## BT_3551 Putative zinc protease, Bacteroides thetaiotaomicron [Q8A1V7]

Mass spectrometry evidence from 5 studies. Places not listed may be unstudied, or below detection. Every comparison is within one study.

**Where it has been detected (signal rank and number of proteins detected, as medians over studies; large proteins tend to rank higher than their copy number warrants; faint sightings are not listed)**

  cultured cells (Bacteroides thetaiotaomicron with Agathobacter rectalis); no. 720 of 2000 (1 study)
  cultured cells; no. 720 of 1900 (4 studies, 270 to 780)

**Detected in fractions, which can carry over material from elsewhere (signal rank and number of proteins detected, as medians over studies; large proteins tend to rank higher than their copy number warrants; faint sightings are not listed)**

  cultured cells, membranes; no. 370 of 3200 (1 study)

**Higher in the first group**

  egg-white protein vs glucose as sole carbon source, in Bacteroides thetaiotaomicron VPI-5482 cultures in minimal medium: 1.7x (n=3)
  mucin vs glucose as sole carbon source, in Bacteroides thetaiotaomicron VPI-5482 cultures in minimal medium: 1.7x (n=3)